# 15-cis-phytoene desaturase, chloroplastic/chromoplastic (PDS), Oryza sativa [Q0DUI8]

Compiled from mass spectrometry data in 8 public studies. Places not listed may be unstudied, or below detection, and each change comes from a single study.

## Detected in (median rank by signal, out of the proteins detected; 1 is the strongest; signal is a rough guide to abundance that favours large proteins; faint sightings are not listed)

leaf	no. 550 of 6200 (5 studies, 240 to 1900)
leaf (Oryza sativa with Magnaporthe oryzae)	no. 600 of 2300 (1 study)
shoot	no. 1300 of 4300 (1 study)
anther	no. 770 of 1600 (1 study)
shoot (Oryza sativa with Rhizoctonia solani)	no. 1500 of 4300 (1 study)
seedling	no. 2100 of 4200 (1 study)
seed	no. 2900 of 6000 (1 study)

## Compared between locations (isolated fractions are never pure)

seed vs leaf, in Oryza sativa: 1.8-fold lower (n=3)